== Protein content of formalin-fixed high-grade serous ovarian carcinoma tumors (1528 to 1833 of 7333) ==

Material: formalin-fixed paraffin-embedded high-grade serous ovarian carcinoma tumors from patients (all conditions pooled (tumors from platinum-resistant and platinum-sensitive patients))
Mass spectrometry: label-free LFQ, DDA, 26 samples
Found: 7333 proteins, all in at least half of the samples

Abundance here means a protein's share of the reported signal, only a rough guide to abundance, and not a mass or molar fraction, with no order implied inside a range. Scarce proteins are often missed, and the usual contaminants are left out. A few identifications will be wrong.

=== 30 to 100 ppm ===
Gene	Protein id	Name
AAMDC	Q9H7C9	Mth938 domain-containing protein
ABCF2	Q9UG63	ATP-binding cassette sub-family F member 2
ABI1	Q8IZP0	Abl interactor 1
ABLIM1	O14639	Actin-binding LIM protein 1
ACOT13	Q9NPJ3	Acyl-coenzyme A thioesterase 13
ACSF2	Q96CM8	Medium-chain acyl-CoA ligase ACSF2, mitochondrial
ACSL1	P33121	Long-chain-fatty-acid--CoA ligase 1
ACSL3	O95573	Fatty acid CoA ligase Acsl3
ADPRS	Q9NX46	ADP-ribosylhydrolase ARH3
ADSS2	P30520	Adenylosuccinate synthetase isozyme 2
AGL	P35573	Glycogen debranching enzyme
AGO2	Q9UKV8	Protein argonaute-2
AIMP2	Q13155	Aminoacyl tRNA synthase complex-interacting multifunctional protein 2
AIP	O00170	AH receptor-interacting protein
ALDH3A2	P51648	Aldehyde dehydrogenase family 3 member A2
ALDH4A1	P30038	Delta-1-pyrroline-5-carboxylate dehydrogenase, mitochondrial
AMBP	P02760	Protein AMBP
AMPD2	Q01433	AMP deaminase 2
ANKFY1	Q9P2R3	Rabankyrin-5
ANP32E	Q9BTT0	Acidic leucine-rich nuclear phosphoprotein 32 family member E
ANPEP	P15144	Aminopeptidase N
AP1G1	O43747	AP-1 complex subunit gamma-1
AP1M1	Q9BXS5	AP-1 complex subunit mu-1
APPL1	Q9UKG1	DCC-interacting protein 13-alpha
ARAP1	Q96P48	Arf-GAP with Rho-GAP domain, ANK repeat and PH domain-containing protein 1
ARF5	P84085	ADP-ribosylation factor 5
ARF6	P62330	ADP-ribosylation factor 6
ARFGAP2	Q8N6H7	ADP-ribosylation factor GTPase-activating protein 2
ASAH1	Q13510	Acid ceramidase
ATP13A1	Q9HD20	Endoplasmic reticulum transmembrane helix translocase
ATP1B1	P05026	Sodium/potassium-transporting ATPase subunit beta-1
ATP5PF	P18859	ATP synthase peripheral stalk subunit F6, mitochondrial
ATP6V1C1	P21283	V-type proton ATPase subunit C 1
BAX	Q07812	Apoptosis regulator BAX
BAZ1B	Q9UIG0	Tyrosine-protein kinase BAZ1B
BCAT2	O15382	Branched-chain-amino-acid aminotransferase, mitochondrial
BCCIP	Q9P287	BRCA2 and CDKN1A-interacting protein
BDH2	Q9BUT1	Dehydrogenase/reductase SDR family member 6
C11orf54	Q9H0W9	Ester hydrolase C11orf54
C1R	P00736	Complement C1r subcomponent
CA2	P00918	Carbonic anhydrase 2
CAMK2D	Q13557	Calcium/calmodulin-dependent protein kinase type II subunit delta
CARM1	Q86X55	Histone-arginine methyltransferase CARM1
CASK	O14936	Peripheral plasma membrane protein CASK
CCDC124	Q96CT7	Coiled-coil domain-containing protein 124
CCDC47	Q96A33	PAT complex subunit CCDC47
CCS	O14618	Copper chaperone for superoxide dismutase
CD2AP	Q9Y5K6	CD2-associated protein
CD47	Q08722	Leukocyte surface antigen CD47
CD63	P08962	CD63 antigen
CDK11B	P21127	Cyclin-dependent kinase 11B
CELF1	Q92879	CUGBP Elav-like family member 1
CGN	Q9P2M7	Cingulin
CHERP	Q8IWX8	Calcium homeostasis endoplasmic reticulum protein
CHMP1B	Q7LBR1	Charged multivesicular body protein 1b
CHMP2A	O43633	Charged multivesicular body protein 2a
CIAPIN1	Q6FI81	Anamorsin
COPS2	P61201	COP9 signalosome complex subunit 2
COPS3	Q9UNS2	COP9 signalosome complex subunit 3
COX6B1	P14854	Cytochrome c oxidase subunit 6B1
CPPED1	Q9BRF8	Serine/threonine-protein phosphatase CPPED1
CRK	P46108	Adapter molecule crk
CSTF2	P33240	Cleavage stimulation factor subunit 2
CSTF3	Q12996	Cleavage stimulation factor subunit 3
CTSG	P08311	Cathepsin G
CUL1	Q13616	Cullin-1
CUL2	Q13617	Cullin-2
CUL4B	Q13620	Cullin-4B
CUL5	Q93034	Cullin-5
CYB5R1	Q9UHQ9	NADH-cytochrome b5 reductase 1
DARS2	Q6PI48	Aspartate--tRNA ligase, mitochondrial
DDRGK1	Q96HY6	DDRGK domain-containing protein 1
DDX27	Q96GQ7	Probable ATP-dependent RNA helicase DDX27
DFFA	O00273	DNA fragmentation factor subunit alpha
DIDO1	Q9BTC0	Death-inducer obliterator 1
DNAJC11	Q9NVH1	DnaJ homolog subfamily C member 11
DNAJC9	Q8WXX5	DnaJ homolog subfamily C member 9
DNPH1	O43598	5-hydroxymethyl-dUMP N-hydrolase
DPY30	Q9C005	Protein dpy-30 homolog
DSC2	Q02487	Desmocollin-2
DTX3L	Q8TDB6	E3 ubiquitin-protein ligase DTX3L
DYNC1LI1	Q9Y6G9	Cytoplasmic dynein 1 light intermediate chain 1
DYNLRB1	Q9NP97	Dynein light chain roadblock-type 1
EEF1E1	O43324	Eukaryotic translation elongation factor 1 epsilon-1
EFEMP2	O95967	EGF-containing fibulin-like extracellular matrix protein 2
EIF1AX/EIF1AY	P47813	Eukaryotic translation initiation factor 1A, X-chromosomal
EIF3K	Q9UBQ5	Eukaryotic translation initiation factor 3 subunit K
EIF4E	P06730	Eukaryotic translation initiation factor 4E
EIF5	P55010	Eukaryotic translation initiation factor 5
EMC1	Q8N766	ER membrane protein complex subunit 1
EPN1	Q9Y6I3	Epsin-1
EPS8L1	Q8TE68	Epidermal growth factor receptor kinase substrate 8-like protein 1
EPS8L2	Q9H6S3	Epidermal growth factor receptor kinase substrate 8-like protein 2
ERLIN2	O94905	Erlin-2
ESRP1	Q6NXG1	Epithelial splicing regulatory protein 1
EXOC4	Q96A65	Exocyst complex component 4
FAF2	Q96CS3	FAS-associated factor 2
FAM136A	Q96C01	Protein FAM136A
FAM3C	Q92520	Protein FAM3C
FIS1	Q9Y3D6	Mitochondrial fission 1 protein
FKBP2	P26885	Peptidyl-prolyl cis-trans isomerase FKBP2
FLII	Q13045	Protein flightless-1 homolog
FOLR1	P15328	Folate receptor alpha
GALM	Q96C23	Galactose mutarotase
GATAD2B	Q8WXI9	Transcriptional repressor p66-beta
GGCT	O75223	Gamma-glutamylcyclotransferase
GNA13	Q14344	Guanine nucleotide-binding protein subunit alpha-13
GNAS	P63092	Guanine nucleotide-binding protein G(s) subunit alpha isoforms short
GNL1	P36915	Guanine nucleotide-binding protein-like 1
GNPDA1	P46926	Glucosamine-6-phosphate deaminase 1
GPAM	Q9HCL2	Glycerol-3-phosphate acyltransferase 1, mitochondrial
GPS1	Q13098	COP9 signalosome complex subunit 1
GTF3C1	Q12789	General transcription factor 3C polypeptide 1
GTPBP4	Q9BZE4	GTP-binding protein 4
H1-3	P16402	Histone H1.3
H6PD	O95479	GDH/6PGL endoplasmic bifunctional protein
HDAC7	Q8WUI4	Histone deacetylase 7
HDGFL2	Q7Z4V5	Hepatoma-derived growth factor-related protein 2
HEBP1	Q9NRV9	Heme-binding protein 1
HEXA	P06865	Beta-hexosaminidase subunit alpha
HGS	O14964	Hepatocyte growth factor-regulated tyrosine kinase substrate
HIP1	O00291	Huntingtin-interacting protein 1
HK2	P52789	Hexokinase-2
HMGCL	P35914	Hydroxymethylglutaryl-CoA lyase, mitochondrial
HMGN4	O00479	High mobility group nucleosome-binding domain-containing protein 4
HNRNPLL	Q8WVV9	Heterogeneous nuclear ribonucleoprotein L-like
HRG	P04196	Histidine-rich glycoprotein
IDE	P14735	Insulin-degrading enzyme
IFITM3	Q01628	Interferon-induced transmembrane protein 3
IGF2R	P11717	Cation-independent mannose-6-phosphate receptor
IGFBP2	P18065	Insulin-like growth factor-binding protein 2
IGKV3-20	P01619	Immunoglobulin kappa variable 3-20
ILVBL	A1L0T0	2-hydroxyacyl-CoA lyase 2
INF2	Q27J81	Inverted formin-2
IRF2BP2	Q7Z5L9	Interferon regulatory factor 2-binding protein 2
IRF2BPL	Q9H1B7	Probable E3 ubiquitin-protein ligase IRF2BPL
IST1	P53990	IST1 homolog
KDM3B	Q7LBC6	Lysine-specific demethylase 3B
KPNA4	O00629	Importin subunit alpha-3
KPNA6	O60684	Importin subunit alpha-7
LAMB1	P07942	Laminin subunit beta-1
LAMTOR1	Q6IAA8	Ragulator complex protein LAMTOR1
LANCL1	O43813	Glutathione S-transferase LANCL1
LGALS9	O00182	Galectin-9
LMO7	Q8WWI1	LIM domain only protein 7
LRG1	P02750	Leucine-rich alpha-2-glycoprotein
LSM2	Q9Y333	U6 snRNA-associated Sm-like protein LSm2
LSM5	Q9Y4Y9	U6 snRNA-associated Sm-like protein LSm5
LUC7L3	O95232	Luc7-like protein 3
LXN	Q9BS40	Latexin
LYZ	P61626	Lysozyme C
MCTS1	Q9ULC4	Malignant T-cell-amplified sequence 1
MDK	P21741	Midkine
MESD	Q14696	LRP chaperone MESD
MIPEP	Q99797	Mitochondrial intermediate peptidase
MKI67	P46013	Proliferation marker protein Ki-67
MOV10	Q9HCE1	Helicase MOV-10
MPO	P05164	Myeloperoxidase
MPST	P25325	3-mercaptopyruvate sulfurtransferase
MRPL13	Q9BYD1	Large ribosomal subunit protein uL13m
MT1G	P13640	Metallothionein-1G
MTREX	P42285	Exosome RNA helicase MTR4
MTX1	Q13505	Metaxin-1
MUC1	P15941	Mucin-1
MUC16	Q8WXI7	Mucin-16
MYEF2	Q9P2K5	Myelin expression factor 2
MYO1B	O43795	Unconventional myosin-Ib
MZB1	Q8WU39	Marginal zone B- and B1-cell-specific protein
NAPRT	Q6XQN6	Nicotinate phosphoribosyltransferase
NCLN	Q969V3	BOS complex subunit NCLN
NCOA5	Q9HCD5	Nuclear receptor coactivator 5
NDUFA9	Q16795	NADH dehydrogenase [ubiquinone] 1 alpha subcomplex subunit 9, mitochondrial
NDUFS3	O75489	NADH dehydrogenase [ubiquinone] iron-sulfur protein 3, mitochondrial
NDUFV2	P19404	NADH dehydrogenase [ubiquinone] flavoprotein 2, mitochondrial
NEK9	Q8TD19	Serine/threonine-protein kinase Nek9
NMT1	P30419	Glycylpeptide N-tetradecanoyltransferase 1
NOMO2/NOMO3	Q5JPE7	BOS complex subunit NOMO2
NUDT5	Q9UKK9	ADP-sugar pyrophosphatase
NUP35	Q8NFH5	Nucleoporin NUP35
OAS2	P29728	2'-5'-oligoadenylate synthase 2
OAT	P04181	Ornithine aminotransferase, mitochondrial
OPLAH	O14841	5-oxoprolinase
OTUD7B	Q6GQQ9	OTU domain-containing protein 7B
OXCT1	P55809	Succinyl-CoA:3-ketoacid coenzyme A transferase 1, mitochondrial
P4HA2	O15460	Prolyl 4-hydroxylase subunit alpha-2
PACSIN2	Q9UNF0	Protein kinase C and casein kinase substrate in neurons protein 2
PAXX	Q9BUH6	Protein PAXX
PCCA	P05165	Propionyl-CoA carboxylase alpha chain, mitochondrial
PCOLCE	Q15113	Procollagen C-endopeptidase enhancer 1
PCYT1A	P49585	Choline-phosphate cytidylyltransferase A
PDCD11	Q14690	Protein RRP5 homolog
PDCD6	O75340	Programmed cell death protein 6
PDS5B	Q9NTI5	Sister chromatid cohesion protein PDS5 homolog B
PELP1	Q8IZL8	Proline-, glutamic acid- and leucine-rich protein 1
PES1	O00541	Pescadillo homolog
PGRMC2	O15173	Membrane-associated progesterone receptor component 2
PHF5A	Q7RTV0	PHD finger-like domain-containing protein 5A
PHRF1	Q9P1Y6	PHD and RING finger domain-containing protein 1
PLD3	Q8IV08	5'-3' exonuclease PLD3
PLXNB2	O15031	Plexin-B2
PMM2	O15305	Phosphomannomutase 2
PODXL	O00592	Podocalyxin
POLDIP3	Q9BY77	Polymerase delta-interacting protein 3
POLR2E	P19388	DNA-directed RNA polymerases I, II, and III subunit RPABC1
PPA2	Q9H2U2	Inorganic pyrophosphatase 2, mitochondrial
PPCS	Q9HAB8	Phosphopantothenate--cysteine ligase
PPFIBP1	Q86W92	Liprin-beta-1
PPME1	Q9Y570	Protein phosphatase methylesterase 1
PPP1R9A	Q9ULJ8	Neurabin-1
PPP1R9B	Q96SB3	Neurabin-2
PPP2R5D	Q14738	Serine/threonine-protein phosphatase 2A 56 kDa regulatory subunit delta isoform
PPT1	P50897	Palmitoyl-protein thioesterase 1
PREP	P48147	Prolyl endopeptidase
PRPF3	O43395	U4/U6 small nuclear ribonucleoprotein Prp3
PRPF31	Q8WWY3	U4/U6 small nuclear ribonucleoprotein Prp31
PSMB10	P40306	Proteasome subunit beta type-10
PSMD7	P51665	26S proteasome non-ATPase regulatory subunit 7
PSMD9	O00233	26S proteasome non-ATPase regulatory subunit 9
PTBP2	Q9UKA9	Polypyrimidine tract-binding protein 2
PTGFRN	Q9P2B2	Prostaglandin F2 receptor negative regulator
PTPN1	P18031	Tyrosine-protein phosphatase non-receptor type 1
PURA	Q00577	Transcriptional activator protein Pur-alpha
PURB	Q96QR8	Transcriptional regulator protein Pur-beta
PXN	P49023	Paxillin
PYM1	Q9BRP8	Partner of Y14 and mago
QDPR	P09417	Dihydropteridine reductase
QPRT	Q15274	Nicotinate-nucleotide pyrophosphorylase [carboxylating]
RAB21	Q9UL25	Ras-related protein Rab-21
RAB3GAP2	Q9H2M9	Rab3 GTPase-activating protein non-catalytic subunit
RAB8A	P61006	Ras-related protein Rab-8A
RABGGTA	Q92696	Geranylgeranyl transferase type-2 subunit alpha
RAE1	P78406	mRNA export factor RAE1
RAVER1	Q8IY67	Ribonucleoprotein PTB-binding 1
RBBP7	Q16576	Histone-binding protein RBBP7
RBM3	P98179	RNA-binding protein 3
RBM8A	Q9Y5S9	RNA-binding protein 8A
RPA2	P15927	Replication protein A 32 kDa subunit
RPL38	P63173	Large ribosomal subunit protein eL38
RPS29	P62273	Small ribosomal subunit protein uS14
RRP12	Q5JTH9	RRP12-like protein
S100A1	P23297	Protein S100-A1
S100A16	Q96FQ6	Protein S100-A16
SACM1L	Q9NTJ5	Phosphatidylinositol-3-phosphatase SAC1
SART1	O43290	U4/U6.U5 tri-snRNP-associated protein 1
SCYL1	Q96KG9	N-terminal kinase-like protein
SEC63	Q9UGP8	Translocation protein SEC63 homolog
SF3A2	Q15428	Splicing factor 3A subunit 2
SF3B4	Q15427	Splicing factor 3B subunit 4
SH3GL1	Q99961	Endophilin-A2
SH3GLB1	Q9Y371	Endophilin-B1
SH3PXD2B	A1X283	SH3 and PX domain-containing protein 2B
SHTN1	A0MZ66	Shootin-1
SLC25A12	O75746	Electrogenic aspartate/glutamate antiporter SLC25A12, mitochondrial
SLC3A2	P08195	Amino acid transporter heavy chain SLC3A2
SLC4A1	P02730	Band 3 anion transport protein
SMAP	O00193	Small acidic protein
SMARCE1	Q969G3	SWI/SNF-related matrix-associated actin-dependent regulator of chromatin subfamily E member 1
SMCHD1	A6NHR9	Structural maintenance of chromosomes flexible hinge domain-containing protein 1
SNRPE	P62304	Small nuclear ribonucleoprotein E
SNX12	Q9UMY4	Sorting nexin-12
SNX5	Q9Y5X3	Sorting nexin-5
SPTLC2	O15270	Serine palmitoyltransferase 2
SRC	P12931	Proto-oncogene tyrosine-protein kinase Src
SRP54	P61011	Signal recognition particle subunit SRP54
SRRM1	Q8IYB3	Serine/arginine repetitive matrix protein 1
SRSF11	Q05519	Serine/arginine-rich splicing factor 11
STAT2	P52630	Signal transducer and activator of transcription 2
SUMF2	Q8NBJ7	Inactive C-alpha-formylglycine-generating enzyme 2
SUMO1	P63165	Small ubiquitin-related modifier 1
SYMPK	Q92797	Symplekin
SYNE1	Q8NF91	Nesprin-1
TAP1	Q03518	Antigen peptide transporter 1
TAP2	Q03519	Antigen peptide transporter 2
TBCD	Q9BTW9	Tubulin-specific chaperone D
TECR	Q9NZ01	Very-long-chain enoyl-CoA reductase
THUMPD1	Q9NXG2	THUMP domain-containing protein 1
THY1	P04216	Thy-1 membrane glycoprotein
TIAL1	Q01085	Nucleolysin TIAR
TLN2	Q9Y4G6	Talin-2
TMED7/TICAM2	Q9Y3B3	Transmembrane emp24 domain-containing protein 7
TNS3	Q68CZ2	Tensin-3
TOMM22	Q9NS69	Mitochondrial import receptor subunit TOM22 homolog
TP53I3	Q53FA7	Quinone oxidoreductase PIG3
TRMT10C	Q7L0Y3	tRNA methyltransferase 10 homolog C
TRMT5	Q32P41	tRNA (guanine(37)-N(1))-methyltransferase
TSFM	P43897	Elongation factor Ts, mitochondrial
TUBB2B	Q9BVA1	Tubulin beta-2B chain
TXLNA	P40222	Alpha-taxilin
UBE2L3	P68036	Ubiquitin-conjugating enzyme E2 L3
UCHL3	P15374	Ubiquitin carboxyl-terminal hydrolase isozyme L3
UFC1	Q9Y3C8	Ubiquitin-fold modifier-conjugating enzyme 1
UFD1	Q92890	Ubiquitin recognition factor in ER-associated degradation protein 1
UQCRB	P14927	Cytochrome b-c1 complex subunit 7
UQCRH/UQCRHL	P07919	Cytochrome b-c1 complex subunit 6, mitochondrial
VAMP3	Q15836	Vesicle-associated membrane protein 3
VTA1	Q9NP79	Vacuolar protein sorting-associated protein VTA1 homolog
WBP11	Q9Y2W2	WW domain-binding protein 11
WDFY1	Q8IWB7	WD repeat and FYVE domain-containing protein 1
WDR18	Q9BV38	WD repeat-containing protein 18
XPOT	O43592	Exportin-T
YKT6	O15498	Synaptobrevin homolog YKT6
YTHDF3	Q7Z739	YTH domain-containing family protein 3
ZC3H14	Q6PJT7	Zinc finger CCCH domain-containing protein 14
ZNF326	Q5BKZ1	DBIRD complex subunit ZNF326
ZNF512	Q96ME7	Zinc finger protein 512
ZNF638	Q14966	Zinc finger protein 638